Title: exos-7, EXOSome (Multiexonuclease complex) component in Caenorhabditis elegans

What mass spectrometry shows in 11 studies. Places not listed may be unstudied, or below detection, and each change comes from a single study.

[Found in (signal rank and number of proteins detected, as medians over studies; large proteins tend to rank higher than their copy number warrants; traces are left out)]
- gonad — rank 1000 of 2500 (1 study)
- whole body — rank 2400 of 5100 (3 studies, 2300 to 2500)
- whole animal — rank 2600 of 5200 (2 studies, 2200 to 3100)
- young adult — rank 2900 of 5400 (1 study)
- whole organism — rank 2800 of 4700 (4 studies, 2100 to 3400)

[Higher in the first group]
- ncl-1 RNAi vs control RNAi at adult day 2 — whole adult Caenorhabditis elegans worms fed E. coli HT115 — 1.6× (n=5)
- ncl-1 RNAi vs control RNAi at adult day 6 — whole adult Caenorhabditis elegans worms fed E. coli HT115 — 1.9× (n=5)
- ncl-1 RNAi vs control RNAi at adult day 12 — whole adult Caenorhabditis elegans worms fed E. coli HT115 — 1.8× (n=5)

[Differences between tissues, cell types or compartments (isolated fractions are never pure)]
- gonad vs intestine, tissue pooled from five worms — Caenorhabditis elegans — 3.1× higher (n=4)